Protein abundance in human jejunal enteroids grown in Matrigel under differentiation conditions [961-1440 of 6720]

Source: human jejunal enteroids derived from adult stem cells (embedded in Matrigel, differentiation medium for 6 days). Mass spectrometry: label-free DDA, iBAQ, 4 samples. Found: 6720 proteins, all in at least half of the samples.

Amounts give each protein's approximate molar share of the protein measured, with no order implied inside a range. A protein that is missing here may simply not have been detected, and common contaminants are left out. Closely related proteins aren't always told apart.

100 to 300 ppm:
Abce1
ABHD10
ABHD14B
ACOT7
ACSS2
Actr1a
ACY1
AGPS
AGRN
AGTRAP
AIFM1
ALDH1A3
ALYREF
ANXA6
AP1B1
AP2A1
Ap2s1
ARF5
ARL2
ARPC1B
ARPC3
ATP6AP1
ATP6V0C
ATP6V1G1
ATXN10
BAG6
BCKDHA
BLVRA
BRI3BP
Bzw1
CAD
Camk2d
CAPG
CAPZA2
CARHSP1
CBX5
CD3D
CDK1
CIRBP
CLIC4
CMBL
CNN2
CNN3
COA3
COASY
COX20
CPOX
CPSF6
CPVL
CRKL
CRYL1
CRYZ
CTBP2
DARS2
DAZAP1
DDAH2
DDX21
DEK
DHCR7
DHRS1
DHRS11
DMAC1
DNAJB11
DNPEP
DPP3
DYNC1H1
DYNLRB1
ECHDC1
ECM1
EFTUD2
EHD1
EIF1
Eif1ax/Eif1a
EIF2S2
EIF3B
EIF3G
EIF3J
EIF3L
EIF4E
EIF4G1
EML2
ENO2
EPCAM
EPRS1
ERGIC1
ERP44
FADD
FAH
FAHD1
FAM162A
FAM3C
FIS1
FUBP1
FXR2
GAA
GART
GBE1
GCLC
GCN1
GCSH
GDA
GFUS
GHDC
GLB1
GLOD4
GLRX3
GMPPA
GMPS
GNA11
GNG5
GNPDA1
GNPNAT1
GNS
GPAA1
GSR
GSS
GSTZ1
H1-3
HARS1
HAT1
HEBP1
HGH1
HIGD1A
HIKESHI
HINT1
HK2
HKDC1
HM13
HMGB2
HMGB3
HMGCL
HNRNPAB
HNRNPR
HNRNPUL2
HSD17B11
HSP90AB4P
HSPH1
IDH3B
IFT25
IGFBP2
IMMT
IPO7
IPO9
ITGA3
ITPA
JAGN1
KARS1
KRT20
LAMC1
LAMTOR1
LBR
LCP1
LETM1
LGALS1
LGALS9
LRRC1
LRRC47
LSM5
LSR
MAGOHB
MAGT1
MAOB
MAPK3
MARCKS
MCM3
Mcts1
MCU
MEMO1
METTL26
MRPL17
MRPL49
MRPL53
MRPS2
MRPS21
MT-ND1
MTAP
MYOF
NANS
NCEH1
NDUFA5
NDUFB1
NDUFB3
NDUFB9
NDUFV1
NHP2
NIPSNAP2
NIT2
NOL3
NPM3
NT5C
NT5DC1
NUBP1
NUBP2
OCIAD1
OVCA2
P4HA2
PACSIN2
PAFAH1B1
PAFAH1B2
PAIP1
PARP1
PAXX
PDCD5
PDLIM2
PEX11B
PFAS
PFDN5
Pfdn6
PHPT1
PICALM
PIGR
PKP2
PLPBP
PLPP2
PMM2
PMPCB
PMVK
POLR1C
POLR2C
PPP1R14B
PPP1R7
Ppp2r2a
PRKAR2A
PRPF19
PRPS2
PRXL2A
PSMA2
PSMB8
Psmc2
PSMC3
PSMC4
PSMD1
PSMD11
PSMD3
PSMD6
PSMD8
Psme3
PTGR1
PTMS
PUDP
PUF60
PYCR1
PYGB
PYM1
QPCTL
QSOX1
Rab10
RABGGTA
RALA
RBM39
RBM47
RBM8A
RCC1
REEP5
RHBDD2
RIDA
RNF126
Rnps1
Rpl19
Rpl26
Rpl37a
Rpl8
Rps20
RRAS
RRM2B
RSL1D1
RTCB
RTRAF
SAMM50
SAP18
SCAMP2
SCRN2
SEC24C
SEPTIN9
SF1
Sf3b1
SH3BGRL2
SLC12A2
SNRPA1
Snrpc
SOD2
SQOR
SRPRB
SRRM2
Srsf2
SRSF9
STK39
STRAP
STT3B
STX16
SUB1
SUCLG1
SYAP1
TAP1
TCIRG1
TF
TFG
TLN1
TM9SF2
TMED1
TMED4
TMOD3
TNPO1
TOLLIP
TPD52L2
TPP1
TPT1
TRAPPC3
TSPAN1
TTC38
TUBAL3
TXNDC12
UBAC2
UBE2L3/UBE2L5
UBXN1
UFL1
Ufm1
UNC119B
USO1
VAPA
VAPB
VPS26A
VTA1
WARS1
WBP2
YARS1
YBX3
YIPF2
ZNRD2

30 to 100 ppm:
ABCC3
ACOT13
ADD1
AHSA1
AKR1B1
Ap1s1
APOO
ARFIP1
ARHGAP1
ARL6IP5
ARPC5L
ATL3
BAG2
BCAT2
CALB2
CALU
CARS2
CD99
CERS2
CFAP20
CHCHD10
CHMP4B
COA6
COPS6
COPS7A
CORO1C
COX6C
COX7C
CTSC
CYFIP1
CYP2C18
DHRS7B
DIABLO
DLD
DNAAF5
DPM1
DPP7
DRG1
EIF3C/EIF3CL
EPS8L1
ERMP1
F11R
FAM120A
FKBP1A
FUCA2
GCA
GCDH
GDPD3
GET3
GGCT
GIPC1
GMFB
Gnas
GRPEL1
HACD3
HGD
HID1
HLA-B
HNRNPUL1
HSDL2
IARS2
IBA57
KIF5B
L2HGDH
LACTB2
LAMB3
LAMP2
LIN7C
LRAT
Lsm6
MAP2K2
MAPK1
MAT2B
MCM5
MCM6
MOB1A
MPDU1
MPG
MPV17L2
MRI1
MRPL11
MRPL55
MTDH
NASP
NDUFA10
NDUFB8
NDUFV2
NNT
NOP56
NUP93
OSTC
PCMT1
PEX11G
PFKM
Pigu
PLLP
PPAT
PPIC
PRMT5
PSMB7
PSPC1
PTK7
RAB4A
RANGAP1
RBP1
RPE
Rpl31
RRBP1
RTN4
S100A13
S100A4
SARG
SARNP
SCRIB
SEC13
SEC23B
SEC24A
SEC31A
SELENOI
SEPTIN11
SHMT1
SLC25A4
SLC30A7
SLC35B2
SLC7A5
SNRNP200
SNX2
SORD
SPINT1
SPTLC2
SRSF6
STARD10
TIMM50
TMEM167A
TMEM43
Tmem50b
TMPO
TNKS1BP1
TOMM34
TSG101
TSPAN13
TSTD1
TUBA1C
TWF1
TWF2
UBA2
UBQLN2
UGGT1
VILL
WDR13
YIPF5